Title: Gallus gallus FAM193B Family with sequence similarity 193 member B [A0A1D5P4I8]

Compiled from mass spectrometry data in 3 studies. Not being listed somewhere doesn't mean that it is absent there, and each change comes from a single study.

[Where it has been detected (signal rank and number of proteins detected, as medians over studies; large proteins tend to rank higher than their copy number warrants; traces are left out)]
  midbrain	no. 1400 of 5800 (1 study)
  bursa of Fabricius (Gallus gallus with Reticuloendotheliosis virus)	no. 2700 of 5600 (1 study)

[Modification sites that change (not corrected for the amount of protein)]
  S888 phosphorylation (A0A3Q2TZL5): chicken embryos (blastoderm) | 4 h incubation at 37.8 °C vs diapause | 1.9-fold higher (n=3)